## Gallus gallus A0A8V0Z3F8, Jupiter microtubule associated homolog 2

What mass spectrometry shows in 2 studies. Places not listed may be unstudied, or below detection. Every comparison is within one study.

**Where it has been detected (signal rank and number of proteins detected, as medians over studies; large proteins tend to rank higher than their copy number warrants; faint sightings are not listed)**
• brain [#860 of 6300 (1 study)]
• DT40 cells [#1900 of 4100 (1 study)]

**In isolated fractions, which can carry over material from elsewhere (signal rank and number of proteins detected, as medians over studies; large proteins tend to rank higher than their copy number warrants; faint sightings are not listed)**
• DT40 cells, chromatin [#1700 of 5700 (1 study)]